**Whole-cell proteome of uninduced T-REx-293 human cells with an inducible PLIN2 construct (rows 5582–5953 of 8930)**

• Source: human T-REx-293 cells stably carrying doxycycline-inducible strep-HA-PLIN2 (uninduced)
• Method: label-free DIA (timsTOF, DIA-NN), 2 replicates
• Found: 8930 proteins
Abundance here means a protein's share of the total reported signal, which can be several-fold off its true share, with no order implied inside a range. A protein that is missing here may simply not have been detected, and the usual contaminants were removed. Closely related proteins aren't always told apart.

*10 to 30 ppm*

| gene | description |
| --- | --- |
| AAK1 | AP2-associated protein kinase 1 |
| ACADS | Short-chain specific acyl-CoA dehydrogenase, mitochondrial |
| ACAP2 | Arf-GAP with coiled-coil, ANK repeat and PH domain-containing protein 2 |
| ACTR5 | Actin-related protein 5 |
| ADAM17 | Disintegrin and metalloproteinase domain-containing protein 17 |
| ADAM9 | Disintegrin and metalloproteinase domain-containing protein 9 |
| AFG2B | ATPase family gene 2 protein homolog B |
| AFTPH | Aftiphilin |
| AGFG2 | Arf-GAP domain and FG repeat-containing protein 2 |
| AKAP11 | A-kinase anchor protein 11 |
| ALKBH1 | Nucleic acid dioxygenase ALKBH1 |
| ALKBH4 | Alpha-ketoglutarate-dependent dioxygenase alkB homolog 4 |
| ALKBH8 | tRNA (carboxymethyluridine(34)-5-O)-methyltransferase ALKBH8 |
| AMOT | Angiomotin |
| ANKMY2 | Ankyrin repeat and MYND domain-containing protein 2 |
| AP4S1 | AP-4 complex subunit sigma-1 |
| APBB1 | Amyloid beta precursor protein binding family B member 1 |
| ARHGAP10 | Rho GTPase-activating protein 10 |
| ARHGAP21 | Rho GTPase-activating protein 21 |
| ARMH3 | Armadillo-like helical domain-containing protein 3 |
| ATAT1 | Alpha-tubulin N-acetyltransferase 1 |
| ATG2B | Autophagy-related protein 2 homolog B |
| ATG5 | Autophagy protein 5 |
| ATL1 | Atlastin-1 |
| ATP11B | Phospholipid-transporting ATPase IF |
| ATPAF2 | ATP synthase mitochondrial F1 complex assembly factor 2 |
| AVL9 | Late secretory pathway protein AVL9 homolog |
| B4GALT1 | Beta-1,4-galactosyltransferase 1 |
| B4GALT5 | Beta-1,4-galactosyltransferase 5 |
| BAD | Bcl2-associated agonist of cell death |
| BAP1 | Ubiquitin carboxyl-terminal hydrolase BAP1 |
| BARD1 | BRCA1-associated RING domain protein 1 |
| BCAR1 | Breast cancer anti-estrogen resistance protein 1 |
| BCAS3 | BCAS3 microtubule associated cell migration factor |
| BET1L | BET1-like protein |
| BIN3 | Bridging integrator 3 |
| BPGM | Bisphosphoglycerate mutase |
| BRAF | Serine/threonine-protein kinase B-raf |
| BRF1 | Transcription factor IIIB 90 kDa subunit |
| BRIP1 | Fanconi anemia group J protein |
| BRMS1L | Breast cancer metastasis-suppressor 1-like protein |
| BUB1 | Mitotic checkpoint serine/threonine-protein kinase BUB1 |
| C5orf34 | Uncharacterized protein C5orf34 |
| C6orf47 | Uncharacterized protein C6orf47 |
| CACHD1 | VWFA and cache domain-containing protein 1 |
| CAMKK1 | Calcium/calmodulin-dependent protein kinase kinase 1 |
| CAMSAP3 | Calmodulin-regulated spectrin-associated protein 3 |
| CC2D1B | Coiled-coil and C2 domain-containing protein 1B |
| CCDC167 | Coiled-coil domain-containing protein 167 |
| CCDC18 | Coiled-coil domain-containing protein 18 |
| CCDC77 | Coiled-coil domain-containing protein 77 |
| CD58 | Lymphocyte function-associated antigen 3 |
| CDC42EP4 | Cdc42 effector protein 4 |
| CDK16 | Cyclin-dependent kinase 16 |
| CDR2 | Cerebellar degeneration-related protein 2 |
| CDS1 | Phosphatidate cytidylyltransferase 1 |
| CEBPB | CCAAT/enhancer-binding protein beta |
| CENPC | Centromere protein C |
| CENPT | Centromere protein T |
| CFAP43 | Cilia- and flagella-associated protein 43 |
| CHEK2 | Serine/threonine-protein kinase Chk2 |
| CLCN7 | H(+)/Cl(-) exchange transporter 7 |
| CLK2 | Dual specificity protein kinase CLK2 |
| CLSTN1 | Calsyntenin-1 |
| CNPY4 | Protein canopy homolog 4 |
| CNTN1 | Contactin-1 |
| COL4A2 | Collagen alpha-2(IV) chain |
| COPRS | Coordinator of PRMT5 and differentiation stimulator |
| CREB5 | Cyclic AMP-responsive element-binding protein 5 |
| CREBBP | CREB-binding protein |
| CREG1 | Protein CREG1 |
| CYB5R4 | Cytochrome b5 reductase 4 |
| CYP20A1 | Cytochrome P450 20A1 |
| DAGLB | Diacylglycerol lipase-beta |
| DCAF15 | DDB1- and CUL4-associated factor 15 |
| DENND11 | DENN domain-containing protein 11 |
| DENND4A | C-myc promoter-binding protein |
| DENND6A | Protein DENND6A |
| DERPC | Decreased expression in renal and prostate cancer protein |
| DGUOK | Deoxyguanosine kinase, mitochondrial |
| DHRS1 | Dehydrogenase/reductase SDR family member 1 |
| DHRS11 | Dehydrogenase/reductase SDR family member 11 |
| DLX5 | Homeobox protein DLX-5 |
| DMXL2 | DmX-like protein 2 |
| DNAJB14 | DnaJ homolog subfamily B member 14 |
| DNAJC12 | DnaJ homolog subfamily C member 12 |
| DOCK9 | Dedicator of cytokinesis protein 9 |
| DOLPP1 | Dolichyldiphosphatase 1 |
| DOP1B | Protein DOP1B |
| DSC2 | Desmocollin-2 |
| DYRK1A | Dual specificity tyrosine-phosphorylation-regulated kinase 1A |
| EEFSEC | Selenocysteine-specific elongation factor |
| EFCAB14 | EF-hand calcium-binding domain-containing protein 14 |
| EHBP1L1 | EH domain-binding protein 1-like protein 1 |
| ELOVL1 | Very long chain fatty acid elongase 1 |
| EML2 | Echinoderm microtubule-associated protein-like 2 |
| EP400P1 | Putative EP400-like protein |
| EPN2 | Epsin-2 |
| ERCC5 | DNA excision repair protein ERCC-5 |
| ERICH1 | Glutamate-rich protein 1 |
| ERICH5 | Glutamate-rich protein 5 |
| ETHE1 | Persulfide dioxygenase ETHE1, mitochondrial |
| EYA4 | Protein phosphatase EYA4 |
| FAM120C | Constitutive coactivator of PPAR-gamma-like protein 2 |
| FAM204A | Protein FAM204A |
| FAM241A | Uncharacterized protein FAM241A |
| FAM76A | Protein FAM76A |
| FANCG | Fanconi anemia group G protein |
| FASTKD1 | FAST kinase domain-containing protein 1, mitochondrial |
| FBXO21 | F-box only protein 21 |
| FCHSD2 | F-BAR and double SH3 domains protein 2 |
| FEM1A | Protein fem-1 homolog A |
| FILIP1 | Filamin-A-interacting protein 1 |
| FKBP14 | Peptidyl-prolyl cis-trans isomerase FKBP14 |
| FMOD | Fibromodulin |
| FOXP4 | Forkhead box protein P4 |
| FRMD8 | FERM domain-containing protein 8 |
| FRYL | Protein furry homolog-like |
| FUT8 | Alpha-(1,6)-fucosyltransferase |
| GABPB1 | GA-binding protein subunit beta-1 |
| GALNS | N-acetylgalactosamine-6-sulfatase |
| GALNT11 | Polypeptide N-acetylgalactosaminyltransferase 11 |
| GATA4 | Transcription factor GATA-4 |
| GPBP1L1 | Vasculin-like protein 1 |
| GPCPD1 | Glycerophosphocholine phosphodiesterase GPCPD1 |
| GRN | Progranulin |
| GSTCD | Glutathione S-transferase C-terminal domain-containing protein |
| GTF3C6 | General transcription factor 3C polypeptide 6 |
| GTPBP8 | GTP-binding protein 8 |
| HACE1 | E3 ubiquitin-protein ligase HACE1 |
| HDAC6 | Protein deacetylase HDAC6 |
| HEMGN | Hemogen |
| HMGXB4 | HMG domain-containing protein 4 |
| HYCC1 | Hyccin |
| IFI30 | Gamma-interferon-inducible lysosomal thiol reductase |
| INPP1 | Inositol polyphosphate 1-phosphatase |
| INPP4A | Inositol polyphosphate-4-phosphatase type I A |
| INPP5E | Phosphatidylinositol polyphosphate 5-phosphatase type IV |
| INSR | Insulin receptor |
| INTS2 | Integrator complex subunit 2 |
| INTS5 | Integrator complex subunit 5 |
| IQANK1 | IQ motif and ankyrin repeat domain-containing protein 1 |
| ITFG1 | T-cell immunomodulatory protein |
| ITGA4 | Integrin alpha-4 |
| ITGB3BP | Centromere protein R |
| JMJD1C | Probable JmjC domain-containing histone demethylation protein 2C |
| JMY | Junction-mediating and -regulatory protein |
| KANSL1 | KAT8 regulatory NSL complex subunit 1 |
| KAT5 | Histone acetyltransferase KAT5 |
| KDM5C | Lysine-specific demethylase 5C |
| KDM6A | Lysine-specific demethylase 6A |
| KIAA0319L | Dyslexia-associated protein KIAA0319-like protein |
| KIAA1191 | Putative monooxygenase p33MONOX |
| KIF3B | Kinesin-like protein KIF3B |
| KIFAP3 | Kinesin-associated protein 3 |
| KIZ | Centrosomal protein kizuna |
| KLHL22 | Kelch-like protein 22 |
| KXD1 | KxDL motif-containing protein 1 |
| L3MBTL2 | Lethal(3)malignant brain tumor-like protein 2 |
| LATS1 | Serine/threonine-protein kinase LATS1 |
| LGALS1 | Galectin-1 |
| LIG4 | DNA ligase 4 |
| LIN37 | Protein lin-37 homolog |
| LMBRD2 | G-protein coupled receptor-associated protein LMBRD2 |
| LMF2 | Lipase maturation factor 2 |
| LONP2 | Lon protease homolog 2, peroxisomal |
| LRFN1 | Leucine-rich repeat and fibronectin type III domain-containing protein 1 |
| LRP2 | Low-density lipoprotein receptor-related protein 2 |
| LYRM4 | LYR motif-containing protein 4 |
| MAD2L1BP | MAD2L1-binding protein |
| MAML1 | Mastermind-like protein 1 |
| MAN1A2 | Mannosyl-oligosaccharide 1,2-alpha-mannosidase IB |
| MAN2C1 | Alpha-mannosidase 2C1 |
| MAPK13 | Mitogen-activated protein kinase 13 |
| MAPK1IP1L | MAPK-interacting and spindle-stabilizing protein-like |
| MAPK8 | Mitogen-activated protein kinase 8 |
| MAPT | Microtubule-associated protein tau |
| MBNL1 | Muscleblind-like protein 1 |
| MCRS1 | Microspherule protein 1 |
| MCUB | Calcium uniporter regulatory subunit MCUb, mitochondrial |
| MCUR1 | Mitochondrial calcium uniporter regulator 1 |
| MDP1 | Magnesium-dependent phosphatase 1 |
| MED12 | Mediator of RNA polymerase II transcription subunit 12 |
| MED17 | Mediator of RNA polymerase II transcription subunit 17 |
| MED6 | Mediator of RNA polymerase II transcription subunit 6 |
| METTL14 | N(6)-adenosine-methyltransferase non-catalytic subunit METTL14 |
| MFAP3 | Microfibril-associated glycoprotein 3 |
| MFSD1 | Lysosomal dipeptide transporter MFSD1 |
| MGAT2 | Alpha-1,6-mannosyl-glycoprotein 2-beta-N-acetylglucosaminyltransferase |
| MICOS13 | MICOS complex subunit MIC13 |
| MIER2 | Mesoderm induction early response protein 2 |
| MOB3A | MOB kinase activator 3A |
| MON1B | Vacuolar fusion protein MON1 homolog B |
| MPDZ | Multiple PDZ domain protein |
| MRPL35 | Large ribosomal subunit protein bL35m |
| MRPL52 | Large ribosomal subunit protein mL52 |
| MRTFA | Myocardin-related transcription factor A |
| MRTFB | Myocardin-related transcription factor B |
| MSRB2 | Methionine-R-sulfoxide reductase B2, mitochondrial |
| MTCL1 | Microtubule cross-linking factor 1 |
| MTG2 | Mitochondrial ribosome-associated GTPase 2 |
| MXRA7 | Matrix-remodeling-associated protein 7 |
| NAV1 | Neuron navigator 1 |
| NCKIPSD | NCK-interacting protein with SH3 domain |
| NDUFAF5 | Arginine-hydroxylase NDUFAF5, mitochondrial |
| NFKBIL1 | NF-kappa-B inhibitor-like protein 1 |
| NOCT | Nocturnin |
| NR2C2 | Nuclear receptor subfamily 2 group C member 2 |
| NR2F6 | Nuclear receptor subfamily 2 group F member 6 |
| NUDT10/NUDT11 | Diphosphoinositol polyphosphate phosphohydrolase 3-alpha |
| NXT1 | NTF2-related export protein 1 |
| OSTM1 | Osteopetrosis-associated transmembrane protein 1 |
| P3H4 | Endoplasmic reticulum protein SC65 |
| PAPOLG | Poly(A) polymerase gamma |
| PBX2 | Pre-B-cell leukemia transcription factor 2 |
| PDE4DIP | Myomegalin |
| PDE9A | High affinity cGMP-specific 3',5'-cyclic phosphodiesterase 9A |
| PDK2 | [Pyruvate dehydrogenase (acetyl-transferring)] kinase isozyme 2, mitochondrial |
| PEX13 | Peroxisomal membrane protein PEX13 |
| PGM2L1 | Glucose 1,6-bisphosphate synthase |
| PHAF1 | Phagosome assembly factor 1 |
| PHF20L1 | PHD finger protein 20-like protein 1 |
| PIAS1 | E3 SUMO-protein ligase PIAS1 |
| PIP4P1 | Type 1 phosphatidylinositol 4,5-bisphosphate 4-phosphatase |
| PIR | Pirin |
| PKNOX1 | Homeobox protein PKNOX1 |
| PLA2G15 | Lysosomal phospholipase A and acyltransferase |
| PLCB1 | 1-phosphatidylinositol 4,5-bisphosphate phosphodiesterase beta-1 |
| PLEKHA1 | Pleckstrin homology domain-containing family A member 1 |
| PNPLA2 | Patatin-like phospholipase domain-containing protein 2 |
| POLE4 | DNA polymerase epsilon subunit 4 |
| POLL | DNA polymerase lambda |
| POLR3K | DNA-directed RNA polymerase III subunit RPC10 |
| POMP | Proteasome maturation protein |
| PPIP5K1 | Inositol hexakisphosphate and diphosphoinositol-pentakisphosphate kinase 1 |
| PPM1L | Protein phosphatase 1L |
| PRELID1 | PRELI domain-containing protein 1, mitochondrial |
| PRPF39 | Pre-mRNA-processing factor 39 |
| PRXL2B | Prostamide/prostaglandin F synthase |
| PRXL2C | Peroxiredoxin-like 2C |
| PSEN2 | Presenilin-2 |
| PTPRD/PTPRS | Receptor-type tyrosine-protein phosphatase delta |
| PTPRK | Receptor-type tyrosine-protein phosphatase kappa |
| Q6ZSR9 | Uncharacterized protein FLJ45252 |
| R3HDM2 | R3H domain-containing protein 2 |
| RAB11FIP5 | Rab11 family-interacting protein 5 |
| RAB29 | Ras-related protein Rab-7L1 |
| RAB39A | Ras-related protein Rab-39A |
| RAB3A | Ras-related protein Rab-3A |
| RAB3B | Ras-related protein Rab-3B |
| RAI1 | Retinoic acid-induced protein 1 |
| RALGAPA1 | Ral GTPase-activating protein subunit alpha-1 |
| RAP1GAP | Rap1 GTPase-activating protein 1 |
| RASA1 | Ras GTPase-activating protein 1 |
| RAVER2 | Ribonucleoprotein PTB-binding 2 |
| RBM38 | RNA-binding protein 38 |
| RBPMS | RNA-binding protein with multiple splicing |
| RCE1 | CAAX prenyl protease 2 |
| REEP6 | Receptor expression-enhancing protein 6 |
| RLIM | E3 ubiquitin-protein ligase RLIM |
| RMI1 | RecQ-mediated genome instability protein 1 |
| RNF138 | E3 ubiquitin-protein ligase RNF138 |
| RNF220 | E3 ubiquitin-protein ligase RNF220 |
| RNF41 | E3 ubiquitin-protein ligase NRDP1 |
| RP9 | Retinitis pigmentosa 9 protein |
| RRAGC | Ras-related GTP-binding protein C |
| RUSF1 | RUS family member 1 |
| RXRB | Retinoic acid receptor RXR-beta |
| SEPTIN3 | Neuronal-specific septin-3 |
| SERPINB5 | Serpin B5 |
| SESN1 | Sestrin-1 |
| SETMAR | Histone-lysine N-methyltransferase SETMAR |
| SFXN3 | Sideroflexin-3 |
| SHC1 | SHC-transforming protein 1 |
| SHPRH | E3 ubiquitin-protein ligase SHPRH |
| SIAE | Sialate O-acetylesterase |
| SLC17A5 | Sialin |
| SLC20A1 | Sodium-dependent phosphate transporter 1 |
| SLC25A40 | Mitochondrial glutathione transporter SLC25A40 |
| SLC30A5 | Proton-coupled zinc antiporter SLC30A5 |
| SLC35A1 | CMP-sialic acid transporter |
| SLC35A3 | UDP-N-acetylglucosamine transporter |
| SLC35F6 | Solute carrier family 35 member F6 |
| SLC39A10 | Zinc transporter ZIP10 |
| SLC41A3 | Solute carrier family 41 member 3 |
| SLC7A11 | Cystine/glutamate transporter |
| SLC9A6 | Sodium/hydrogen exchanger 6 |
| SLCO4A1 | Solute carrier organic anion transporter family member 4A1 |
| SLF2 | SMC5-SMC6 complex localization factor protein 2 |
| SMYD2 | N-lysine methyltransferase SMYD2 |
| SNAP47 | Synaptosomal-associated protein 47 |
| SREK1IP1 | Protein SREK1IP1 |
| STBD1 | Starch-binding domain-containing protein 1 |
| STK10 | Serine/threonine-protein kinase 10 |
| SUMF1 | Formylglycine-generating enzyme |
| SUPT7L | STAGA complex 65 subunit gamma |
| SUV39H1 | Histone-lysine N-methyltransferase SUV39H1 |
| SUV39H2 | Histone-lysine N-methyltransferase SUV39H2 |
| SYK | Tyrosine-protein kinase SYK |
| TADA2B | Transcriptional adapter 2-beta |
| TAF1 | Transcription initiation factor TFIID subunit 1 |
| TAF4 | Transcription initiation factor TFIID subunit 4 |
| TAF5 | Transcription initiation factor TFIID subunit 5 |
| TAF9B | Transcription initiation factor TFIID subunit 9B |
| TARS3 | Threonine--tRNA ligase 2, cytoplasmic |
| TBC1D2B | TBC1 domain family member 2B |
| TCEAL1 | Transcription elongation factor A protein-like 1 |
| TCEAL4 | Transcription elongation factor A protein-like 4 |
| TCF3 | Transcription factor E2-alpha |
| TCHH | Trichohyalin |
| TDG | G/T mismatch-specific thymine DNA glycosylase |
| TENM3 | Teneurin-3 |
| TGM2 | Protein-glutamine gamma-glutamyltransferase 2 |
| THTPA | Thiamine-triphosphatase |
| TMEM14C | Transmembrane protein 14C |
| TMEM168 | Transmembrane protein 168 |
| TMEM186 | Transmembrane protein 186 |
| TMEM223 | Transmembrane protein 223 |
| TMEM68 | DGAT1/2-independent enzyme synthesizing storage lipids |
| TMEM87A | Transmembrane protein 87A |
| TMLHE | Trimethyllysine dioxygenase, mitochondrial |
| TNFRSF10D | Tumor necrosis factor receptor superfamily member 10D |
| TNIP1 | TNFAIP3-interacting protein 1 |
| TOR3A | Torsin-3A |
| TRAF7 | E3 ubiquitin-protein ligase TRAF7 |
| TRIM41 | E3 ubiquitin-protein ligase TRIM41 |
| TRIM5 | Tripartite motif-containing protein 5 |
| TRIP4 | Activating signal cointegrator 1 |
| TRMT13 | tRNA:m(4)X modification enzyme TRM13 homolog |
| TRPC4AP | Short transient receptor potential channel 4-associated protein |
| TSR2 | Pre-rRNA-processing protein TSR2 homolog |
| TTC14 | Tetratricopeptide repeat protein 14 |
| TTC21B | Tetratricopeptide repeat protein 21B |
| TTC7B | Tetratricopeptide repeat protein 7B |
| UAP1L1 | UDP-N-acetylhexosamine pyrophosphorylase-like protein 1 |
| UBAP1 | Ubiquitin-associated protein 1 |
| UNC119 | Protein unc-119 homolog A |
| UPRT | Uracil phosphoribosyltransferase homolog |
| URGCP | Up-regulator of cell proliferation |
| USP32 | Ubiquitin carboxyl-terminal hydrolase 32 |
| VAMP4 | Vesicle-associated membrane protein 4 |
| VHL | von Hippel-Lindau disease tumor suppressor |
| VIPAS39 | Spermatogenesis-defective protein 39 homolog |
| VPS37A | Vacuolar protein sorting-associated protein 37A |
| WASHC3 | WASH complex subunit 3 |
| WDR45 | WD repeat domain phosphoinositide-interacting protein 4 |
| WDR7 | WD repeat-containing protein 7 |
| WDR73 | Integrator complex assembly factor WDR73 |
| WDR83 | WD repeat domain-containing protein 83 |
| WDTC1 | WD and tetratricopeptide repeats protein 1 |
| WHR1 | Winged helix repair factor 1 |
| WWOX | WW domain-containing oxidoreductase |
| XPR1 | Solute carrier family 53 member 1 |
| YAF2 | YY1-associated factor 2 |
| YIPF4 | Protein YIPF4 |
| YPEL5 | Protein yippee-like 5 |
| ZBTB10 | Zinc finger and BTB domain-containing protein 10 |
| ZDHHC20 | Palmitoyltransferase ZDHHC20 |
| ZDHHC5 | Palmitoyltransferase ZDHHC5 |
| ZFAND3 | AN1-type zinc finger protein 3 |
| ZFC3H1 | Zinc finger C3H1 domain-containing protein |
| ZFP64 | Zinc finger protein 64 |
| ZFP91 | E3 ubiquitin-protein ligase ZFP91 |
| ZFYVE19 | Abscission/NoCut checkpoint regulator |
| ZKSCAN1 | Zinc finger protein with KRAB and SCAN domains 1 |
| ZNF106 | Zinc finger protein 106 |
| ZNF292 | Zinc finger protein 292 |
| ZNF324 | Zinc finger protein 324A |
| ZNF451 | E3 SUMO-protein ligase ZNF451 |
| ZNF568 | Zinc finger protein 568 |
| ZNF800 | Zinc finger protein 800 |
| ZNHIT3 | Zinc finger HIT domain-containing protein 3 |